## Mmp24 Matrix metalloproteinase-24, Mus musculus

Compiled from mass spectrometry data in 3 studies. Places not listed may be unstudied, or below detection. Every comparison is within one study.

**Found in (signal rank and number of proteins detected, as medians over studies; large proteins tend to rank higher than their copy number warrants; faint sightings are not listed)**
- primary neurons: no. 5000 of 9200 (1 study)

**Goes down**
- cyclopiazonic acid (36 h) vs untreated [cranial motor neurons induced from mouse embryonic stem cells]: 1.5x (n=2)

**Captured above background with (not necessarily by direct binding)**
- light irradiation (100 mA) vs no light [biotin-labeled proteins enriched from mouse cerebellum after in vivo photo-proximity labeling with GRID2 nanobody Nb381-DBF and labeling reagent 3 (Hyd-PEG4-dBt)]: quantified only in light 100 mA (n=2)